**Tsnax, Translin-associated protein X in Rattus norvegicus**

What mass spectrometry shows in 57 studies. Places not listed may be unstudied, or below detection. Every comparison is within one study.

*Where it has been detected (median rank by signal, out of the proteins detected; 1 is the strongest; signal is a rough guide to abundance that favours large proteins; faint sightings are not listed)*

• muscle — rank 170 of 1400 (1 study)
• submandibular gland — rank 480 of 4700 (1 study)
• bone marrow mesenchymal stromal cells — rank 690 of 7300 (1 study)
• cultured neuronal cells — rank 840 of 6300 (1 study)
• INS-1 cells — rank 880 of 5000 (1 study)
• INS-1E cells — rank 1000 of 6300 (2 studies, 920 to 1200)
• PC12 cells — rank 870 of 3600 (3 studies, 420 to 1000)
• primitive heart tube — rank 1400 of 7100 (1 study)
• INS-1 832/13 cells — rank 1000 of 3200 (1 study)
• heart primordium — rank 1600 of 7200 (1 study)
• cardiomyocytes — rank 1400 of 4700 (2 studies)
• thymus — rank 1300 of 3800 (1 study)
• RCS cells — rank 1400 of 3400 (1 study)
• spinal cord — rank 1900 of 5500 (4 studies, 1400 to 3100)
• lateral septum — rank 1600 of 3800 (1 study)
• oligodendrocyte precursor cells — rank 1600 of 3400 (1 study)
• astrocytes — rank 1600 of 3700 (1 study)
• lung — rank 2400 of 7600 (2 studies, 2100 to 2800)
• nucleus accumbens — rank 2100 of 5900 (2 studies, 1600 to 2600)
• liver — rank 1800 of 4300 (4 studies, 1200 to 3100)
• frontal cortex — rank 2100 of 5800 (2 studies, 1800 to 2400)
• cochlea — rank 1300 of 2000 (1 study)
• testis — rank 1600 of 2900 (3 studies, 640 to 1700)
• visual cortex — rank 1300 of 1900 (1 study)
• neurointermediate lobe of pituitary — rank 2500 of 7400 (2 studies, 2100 to 2900)
• ovary — rank 1500 of 2400 (1 study)
• cerebellar white matter — rank 2100 of 4900 (1 study)
• cerebellum molecular layer — rank 2200 of 5100 (1 study)
• cardiac fibroblasts — rank 1600 of 2800 (1 study)
• medial prefrontal cortex — rank 2100 of 4500 (1 study)
• brain — rank 1800 of 3200 (3 studies, 1800 to 1900)
• cerebral cortex — rank 2000 of 3900 (1 study)
• hippocampus — rank 2500 of 5600 (5 studies, 1500 to 4400)
• spleen — rank 1700 of 2600 (1 study)
• cortical neurons — rank 2400 of 4700 (1 study)
• heart — rank 2800 of 6400 (3 studies, 1800 to 3500)
• NR8383 cells — rank 2800 of 6000 (1 study)
• medial amygdala — rank 2400 of 4500 (1 study)
• left atrium — rank 2700 of 5600 (1 study)
• trigeminal ganglion — rank 2500 of 4800 (1 study)
• right atrium — rank 2900 of 5700 (1 study)
• skeletal muscle — rank 2300 of 3400 (1 study)
• left ventricle — rank 2900 of 5400 (1 study)
• spermatids — rank 2700 of 4200 (1 study)
• prostate — rank 2600 of 3900 (1 study)
• right ventricle — rank 3100 of 5300 (1 study)
• spermatocytes — rank 2800 of 4300 (1 study)
• Sertoli cells — rank 2900 of 4400 (1 study)
• kidney — rank 3400 of 6200 (4 studies, 1500 to 5100)
• kidney tubules — rank 3600 of 5900 (1 study)

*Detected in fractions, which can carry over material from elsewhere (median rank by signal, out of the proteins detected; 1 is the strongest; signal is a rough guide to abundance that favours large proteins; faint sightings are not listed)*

• INS-1E cells, cytoplasm — rank 620 of 6800 (1 study)
• PC12 cells, culture medium — rank 570 of 1900 (1 study)
• cultured neuronal cells, culture medium — rank 720 of 2900 (1 study)

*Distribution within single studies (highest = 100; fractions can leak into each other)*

• testis 100, skeletal muscle 52, lung 46, kidney 46
• fractions of INS-1E cells: cytoplasm 100, whole 45, membranes 5, nucleus 3

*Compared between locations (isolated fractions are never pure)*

• cardiac fibroblasts vs cardiomyocytes — Rattus norvegicus — 2.1x higher (n=3)
• cytoplasm vs total lysate — Rattus norvegicus INS-1E cells — 1.6x higher (n=3)
• membrane fraction vs total lysate — Rattus norvegicus INS-1E cells — 11x lower (n=3)
• nucleus vs total lysate — Rattus norvegicus INS-1E cells — 15x lower (n=3)
• skeletal muscle vs liver, both fresh frozen — Rattus norvegicus — 26x higher (n=4)
• testis vs liver, both fresh frozen — Rattus norvegicus — 3.3x higher (n=4)
• testis vs kidney — Rattus norvegicus — 2.3x higher (n=4)